== KYAT3 – Kynurenine--oxoglutarate transaminase 3 in Homo sapiens [Q6YP21] (entries 1 to 256 of 770) ==

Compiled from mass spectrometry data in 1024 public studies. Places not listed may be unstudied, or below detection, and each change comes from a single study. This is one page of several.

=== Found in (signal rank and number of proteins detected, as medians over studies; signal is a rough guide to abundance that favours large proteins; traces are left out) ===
• HEL cells | #84 of 5500 (1 study)
• liver endothelial cells | #560 of 8400 (1 study)
• lung endothelial cells | #600 of 8500 (1 study)
• blood outgrowth endothelial cells | #640 of 8300 (1 study)
• cardiac endothelial cells | #690 of 8400 (1 study)
• kidney endothelial cells | #710 of 8500 (1 study)
• brain endothelial cells | #830 of 8500 (1 study)
• MRC-5 cells | #700 of 5900 (1 study)
• iPSC-derived retinal pigment epithelium | #850 of 7600 (1 study)
• skin tumor | #810 of 6500 (1 study)
• retinal pigment epithelium | #870 of 7100 (1 study)
• MRC-5 cells (Homo sapiens with Simian adenovirus Y25 with Severe acute respiratory syndrome coronavirus 2) | #810 of 5900 (1 study)
• MDA-MB-231-LM2 cells | #810 of 5600 (1 study)
• iPSC-derived midbrain progenitor cells | #880 of 6700 (1 study)
• aortic endothelial cells | #860 of 6100 (2 studies, 670 to 1000)
• pericytes | #880 of 6500 (1 study)
• SNU-387 cells | #920 of 6300 (2 studies, 600 to 1200)
• glioma stem cells | #1000 of 7000 (3 studies, 900 to 2300)
• aortic smooth muscle cells | #880 of 5300 (1 study)
• MEG-01 cells | #1000 of 7300 (2 studies, 970 to 1100)
• choroid plexus organoids | #980 of 6300 (1 study)
• LM2 cells | #1100 of 7400 (1 study)
• prostate cancer organoids | #1100 of 7100 (1 study)
• telencephalic organoids | #970 of 5900 (1 study)
• double-positive cells | #990 of 5800 (1 study)
• endothelial colony forming cells | #1200 of 8300 (1 study)
• SW1463 cells | #1300 of 8600 (1 study)
• white matter | #1000 of 5200 (2 studies, 850 to 1100)
• AML cells | #1100 of 5800 (4 studies, 900 to 2400)
• temporal cortex | #970 of 4800 (2 studies, 710 to 1200)
• stem cell-derived cerebral organoids | #1000 of 5600 (1 study)
• cerebral organoids | #1100 of 6500 (6 studies, 740 to 1500)
• SaOS-2 cells | #1000 of 5400 (2 studies, 840 to 1300)
• BT-474 cells | #1100 of 5800 (4 studies, 400 to 1600)
• T47D cells | #1100 of 5200 (6 studies, 650 to 1600)
• differentiated neurons | #830 of 3200 (1 study)
• GP2d cells | #1200 of 6200 (1 study)
• GSC456 glioblastoma stem cells | #1300 of 7000 (1 study)
• iPSC-derived astrocytes (Homo sapiens with JC polyomavirus) | #1300 of 7600 (1 study)
• placenta barrier model | #1300 of 7000 (1 study)
• HCT-15 cells | #1100 of 5400 (1 study)
• neurons | #1200 of 5800 (1 study)
• Calu-3 cells (Homo sapiens with Severe acute respiratory syndrome coronavirus 2) | #1300 of 7400 (4 studies, 1100 to 2200)
• enteroids | #1200 of 6300 (1 study)
• neuroepithelial stem cells | #900 of 3200 (1 study)
• neural progenitor cells | #1400 of 7300 (3 studies, 910 to 1900)
• intestinal epithelial cell monolayers | #1200 of 5500 (1 study)
• iPSC-derived astrocytes | #1300 of 6800 (4 studies, 930 to 1900)
• pericytes (Homo sapiens with Human immunodeficiency virus 1 with Severe acute respiratory syndrome coronavirus 2) | #1300 of 6500 (1 study)
• THP-1 macrophages (Homo sapiens with Vaccinia virus) | #1400 of 7200 (1 study)
• nasal mucosa | #1000 of 4000 (1 study)
• A431 cells | #1300 of 6200 (4 studies, 610 to 2700)
• NALM-6 cells | #1500 of 8100 (1 study)
• SH-SY5Y cells | #1400 of 7500 (13 studies, middle half 1100 to 1800)
• cervical squamous cell carcinoma cells | #1300 of 6300 (1 study)
• NCI-H660 cells | #1600 of 9500 (1 study)
• lymphoma cell lines | #1600 of 9100 (1 study)
• osteoblasts | #1400 of 7100 (1 study)
• A431/CCKBR cells | #1000 of 3500 (1 study)
• brain | #1200 of 4700 (5 studies, 830 to 2500)
• differentiated neural progenitor cells | #1300 of 5900 (1 study)
• pericytes (Homo sapiens with Severe acute respiratory syndrome coronavirus 2) | #1400 of 6500 (1 study)
• LGG275 astrocytoma cells | #1300 of 5300 (1 study)
• HL-60 cells | #1300 of 5400 (5 studies, 1000 to 2200)
• endometrium | #1100 of 4000 (1 study)
• HaCaT cells (Homo sapiens with Human alphaherpesvirus 1) | #1300 of 5800 (1 study)
• CD8+ CAR-T cells | #1400 of 6400 (1 study)
• A2780 cells | #1500 of 7300 (3 studies, 1400 to 2500)
• Ewing sarcoma cells | #1500 of 7300 (1 study)
• HCC1937 cells | #1100 of 4100 (1 study)
• NCI-H1568 cells | #1500 of 7200 (1 study)
• neural stem cells | #1700 of 8400 (2 studies, 1500 to 1800)
• embryonic stem cells | #1500 of 7100 (6 studies, 830 to 2000)
• patient-derived tumoroids | #1500 of 6600 (1 study)
• adipocytes | #1100 of 3700 (2 studies, 500 to 1700)
• adrenal gland | #1500 of 6300 (3 studies, 1100 to 1900)
• frontal cortex | #1200 of 3900 (4 studies, 910 to 1300)
• organotypic epidermis | #1500 of 6700 (1 study)
• parietal cortex | #1100 of 3700 (1 study)
• iPSC-derived neuronal cells | #1600 of 7600 (1 study)
• TEX cells | #1500 of 6800 (1 study)
• SiHa cells | #710 of 1400 (1 study)
• T-ALL cells | #1600 of 7500 (1 study)
• QBI-293 cells | #1600 of 7000 (1 study)
• trophoblast stem cells | #1400 of 5200 (2 studies, 1000 to 1700)
• kidney tubules | #1300 of 5000 (1 study)
• dentate gyrus | #1300 of 4900 (1 study)
• HEK293A cells | #1300 of 4400 (1 study)
• kidney tubular epithelial cells | #1800 of 9200 (1 study)
• cancer-associated fibroblasts | #1600 of 6700 (2 studies, 1500 to 1700)
• cholangiocytes | #1600 of 7500 (1 study)
• SK-N-BE(2) cells | #1500 of 6600 (2 studies, 1400 to 1700)
• substantia nigra | #1400 of 5000 (2 studies, 1300 to 1400)
• temporal artery | #1200 of 4200 (1 study)
• B-ALL cells | #820 of 1800 (1 study)
• hippocampus | #1200 of 4100 (4 studies, 930 to 2000)
• SEM cells | #1700 of 8100 (1 study)
• iPSC-derived cardiomyocyte differentiation culture | #1300 of 4400 (1 study)
• Jurkat cells | #1500 of 6200 (17 studies, middle half 1300 to 2000)
• brainstem | #1200 of 4000 (1 study)
• occipital cortex | #1200 of 3800 (1 study)
• granulosa cells | #1200 of 4000 (4 studies, 1200 to 1900)
• dermal microvascular endothelial cells | #1600 of 6700 (2 studies, 1100 to 2100)
• cortical organoids | #1400 of 4900 (4 studies, 1000 to 2500)
• CD4+ CAR-T cells | #1400 of 5100 (1 study)
• SCC13 cells | #1300 of 4400 (1 study)
• activated CD4+ T cells | #1200 of 3400 (1 study)
• iPSC-derived dopaminergic neurons | #1900 of 8800 (1 study)
• MOLT-4 cells | #1500 of 5600 (2 studies)
• Ishikawa cells | #1600 of 6800 (1 study)
• iPSC-derived neurons | #1600 of 6800 (6 studies, 1500 to 2500)
• SGBS preadipocytes | #1000 of 2600 (1 study)
• neuroblastoma cells | #1200 of 3800 (1 study)
• adipose-derived stem cells | #1100 of 3100 (1 study)
• premotor cortex | #1200 of 3700 (1 study)
• MDA-MB-415 cells | #1300 of 4000 (1 study)
• H9 embryonic stem cells | #1400 of 4600 (1 study)
• skin organoid epidermis | #1700 of 7100 (1 study)
• brown adipocytes | #1100 of 3100 (1 study)
• OECM-1 cells | #1700 of 6700 (1 study)
• osteosarcoma cells | #1700 of 7100 (1 study)
• occipital artery | #1300 of 4200 (1 study)
• CD4+ T cells | #1800 of 7700 (2 studies, 1100 to 2400)
• lymph node perfusate | #790 of 1500 (1 study)
• EBC-1 cells | #1700 of 7100 (1 study)
• teratoma | #1200 of 3400 (1 study)
• mammary epithelial and breast cancer cell lines | #1400 of 4300 (1 study)
• synovial fibroblasts | #1600 of 6000 (1 study)
• N/TERT-1 keratinocytes | #1700 of 6900 (1 study)
• KURAMOCHI cells | #1500 of 5100 (1 study)
• SK-N-BE(2) cells (Homo sapiens with Human alphaherpesvirus 3) | #1500 of 5600 (1 study)
• JJN-3 cells | #1900 of 8400 (1 study)
• cerebral cortex | #1500 of 5500 (5 studies, 940 to 1900)
• HEK293 Flp-In cells | #1900 of 8400 (1 study)
• mature monocyte-derived dendritic cells | #1300 of 3800 (1 study)
• valve interstitial cells | #1800 of 7600 (1 study)
• LP-1 cells | #1900 of 8100 (1 study)
• trigeminal ganglion | #1000 of 2300 (1 study)
• exocrine pancreas parenchyma | #1600 of 5900 (1 study)
• iPSC-derived neural cells | #1900 of 8300 (1 study)
• craniopharyngioma | #1300 of 3600 (1 study)
• Purkinje cells | #1200 of 3400 (1 study)
• CD8+ T cells | #1100 of 2900 (1 study)
• N/TERT keratinocytes | #1500 of 4700 (1 study)
• OVCAR-3 cells | #2000 of 8700 (2 studies, 1900 to 2100)
• BT40 cells | #1500 of 4600 (1 study)
• MDA-MB-468 cells | #1700 of 6200 (4 studies, 370 to 2400)
• CHLA-266 cells | #1100 of 2700 (1 study)
• Flp-In T-REx 293 cells | #2000 of 8300 (1 study)
• CD4+CCR6+ T cells | #1500 of 5000 (1 study)
• BEAS-2B cells | #1500 of 5100 (2 studies, 1400 to 1700)
• induced neurons | #1700 of 5900 (5 studies, 1500 to 3400)
• KM12L4a cells | #1600 of 5600 (1 study)
• induced pluripotent stem cells | #1900 of 7300 (18 studies, middle half 1600 to 2000)
• KM12C cells | #1800 of 6800 (1 study)
• jejunal enteroids | #1800 of 6700 (1 study)
• Calu-3 cells | #1900 of 7400 (2 studies, 1500 to 2300)
• T24 cells | #1700 of 5700 (3 studies, 1600 to 2400)
• OCI-Ly1 cells | #2000 of 7900 (1 study)
• BT-549 cells | #1800 of 7000 (3 studies, 1300 to 2300)
• MCF10A cells | #1700 of 5600 (9 studies, middle half 1400 to 2000)
• microglia | #1900 of 7200 (1 study)
• bone marrow mesenchymal stem cells | #1700 of 5500 (2 studies, 1300 to 2000)
• iPSC-derived midbrain dopaminergic neurons | #1800 of 6800 (2 studies, 1600 to 2100)
• induced regulatory T cells | #1300 of 3500 (1 study)
• brainstem organoids | #1200 of 3000 (1 study)
• epidermis of skin equivalent | #1400 of 3700 (1 study)
• DKFZ-BT40 cells | #1700 of 5600 (1 study)
• coronary artery smooth muscle cells | #1400 of 3600 (2 studies, 1100 to 1600)
• DAOY cells | #1700 of 5900 (2 studies, 1600 to 1900)
• pancreatic islets | #1600 of 4700 (3 studies, 1400 to 2400)
• mature monocyte-derived dendritic cells (Homo sapiens with human herpesvirus 2) | #1400 of 3800 (1 study)
• KARPAS-45 cells | #1300 of 3400 (1 study)
• HEK293T cells (Homo sapiens with Severe acute respiratory syndrome coronavirus 2) | #1700 of 5200 (1 study)
• H1299 cells | #2000 of 7500 (2 studies)
• HFFF-TERT fibroblasts (Homo sapiens with Human betaherpesvirus 5) | #1900 of 7000 (2 studies, 1700 to 2100)
• Hep3B2.1-7 cells | #1900 of 6600 (1 study)
• dorsolateral prefrontal cortex | #1200 of 2800 (1 study)
• monocyte-derived mature dendritic cells (Homo sapiens with Human alphaherpesvirus 2) | #1400 of 3900 (1 study)
• bronchial epithelial cells | #1600 of 4600 (2 studies, 1200 to 1900)
• memory T cells | #1700 of 5500 (1 study)
• mature monocyte-derived dendritic cells (Homo sapiens with human herpesvirus 1) | #1400 of 3800 (1 study)
• iPSC-derived cardiomyocytes | #1800 of 6200 (5 studies, 1000 to 3000)
• iPSC-derived cortical neurons | #1700 of 5500 (2 studies, 1300 to 2100)
• iPSC-derived myoblasts | #1700 of 5700 (1 study)
• RKO cells | #1900 of 6500 (6 studies, 1500 to 3500)
• anterior lens capsule | #1700 of 5500 (1 study)
• perirhinal cortex | #1600 of 4900 (1 study)
• colon organoids | #1700 of 5400 (2 studies, 1400 to 2000)
• cultured breast cell line | #1900 of 6900 (1 study)
• midbrain organoids | #1500 of 4400 (2 studies, 1500 to 1600)
• renal proximal tubular epithelial cells | #2000 of 7500 (1 study)
• monocyte-derived mature dendritic cells | #1500 of 3900 (1 study)
• VCaP cells | #1900 of 6300 (2 studies, 1500 to 2200)
• CD34+ hematopoietic stem/progenitor cells | #2000 of 7000 (1 study)
• right atrium | #1700 of 5200 (2 studies, 1600 to 1800)
• LUHMES cells | #1600 of 4700 (2 studies, 1300 to 1900)
• monocyte-derived macrophages | #1500 of 4300 (9 studies, middle half 1400 to 2000)
• temporal lobe | #1400 of 3800 (1 study)
• stratum corneum | #1400 of 3500 (1 study)
• left atrium | #1700 of 5300 (1 study)
• neural stem cell spheroids | #1200 of 2600 (1 study)
• H460 cells | #1900 of 6500 (1 study)
• pancreatic cancer cells | #1800 of 5900 (2 studies, 1600 to 2100)
• low-grade serous ovarian cancer cells | #1400 of 3400 (1 study)
• LPS141 cells | #1900 of 6600 (1 study)
• LS1034 cells | #2100 of 7900 (1 study)
• renal proximal tubular epithelial cells (Homo sapiens with BK polyomavirus) | #2100 of 7500 (1 study)
• naive T cells | #1800 of 5400 (1 study)
• iPSC-derived microglia | #1700 of 4800 (4 studies, 1200 to 2000)
• OVCAR-8 cells | #1900 of 6300 (2 studies, 1900 to 2000)
• ovarian clear cell carcinoma cells | #1900 of 6100 (1 study)
• SNU-423 cells | #2000 of 6600 (1 study)
• pancreatic β-like cell spheroids | #1200 of 2400 (1 study)
• macrophages | #1500 of 3600 (2 studies, 750 to 2200)
• U1 cells (Homo sapiens with Human immunodeficiency virus 1) | #1900 of 6400 (1 study)
• NB1 cells | #2200 of 8300 (2 studies, 2000 to 2400)
• glioblastoma stem cells | #1300 of 2900 (2 studies, 1100 to 1500)
• Flp-In 293 cells | #2100 of 7700 (1 study)
• OPM-2 cells | #2200 of 8100 (1 study)
• bone marrow stromal stem cells | #1500 of 3700 (1 study)
• monocyte-derived mature dendritic cells (Homo sapiens with Human alphaherpesvirus 1) | #1500 of 3900 (1 study)
• BJ-5ta cells | #2000 of 6400 (1 study)
• dental pulp stem cells | #1600 of 4400 (1 study)
• head and neck squamous cell carcinoma tumor | #2300 of 9200 (1 study)
• intestinal organoid monolayers (Homo sapiens with microbial community) | #2000 of 6300 (1 study)
• medulla oblongata | #1300 of 2900 (1 study)
• iPSC-derived cardiac cells | #2000 of 6800 (1 study)
• HEK293T cells | #1800 of 5500 (41 studies, middle half 1500 to 2200)
• pancreas | #1700 of 4500 (5 studies, 680 to 2900)
• cerebellum | #1500 of 3700 (5 studies, 1500 to 2000)
• HT-29 cells | #2100 of 7500 (5 studies, 1800 to 3300)
• 293T cells (Homo sapiens with Severe acute respiratory syndrome coronavirus 2) | #2200 of 7600 (1 study)
• 2-cell embryo | #1900 of 6100 (1 study)
• mobilized peripheral blood CD34+ cells | #2300 of 8300 (1 study)
• CA1 region of hippocampus | #1800 of 5300 (1 study)
• K562 cells | #1900 of 5900 (23 studies, middle half 1600 to 2500)
• HPB-ALL cells | #1400 of 3200 (1 study)
• primary hepatocytes | #1800 of 5400 (2 studies, 1700 to 2000)
• KM12SM cells | #2000 of 6700 (1 study)
• KMS-34 cells | #1700 of 4700 (1 study)
• 293T cells | #1800 of 5400 (2 studies, 1500 to 2200)
• chronic lymphocytic leukemia cells | #1600 of 3800 (3 studies, 1000 to 2500)
• T cells | #1600 of 3900 (6 studies, 900 to 2300)
• Hs 578T cells | #1900 of 5500 (1 study)
• bone marrow mesenchymal stromal cells | #1800 of 4800 (2 studies, 1700 to 1800)
• MFM223 and MDA-MB-231 cells | #2100 of 6900 (1 study)
• OE33 cells | #1900 of 5500 (1 study)
• OCI-AML5 cells | #1900 of 5900 (1 study)
• giant cell tumor of bone cells | #2100 of 7000 (1 study)
• stem cell-derived cardiomyocyte aggregates | #1600 of 4000 (1 study)
• trophectoderm stem cells | #1400 of 3000 (1 study)
• DLD-1 cells | #1700 of 4600 (7 studies, 1200 to 2100)
• GAMG cells | #2100 of 7000 (2 studies, 1600 to 2700)
• WaGa cells (Homo sapiens with Merkel cell polyomavirus) | #1700 of 4200 (1 study)
• peripheral blood mononuclear cells | #2000 of 5900 (5 studies, 1100 to 2400)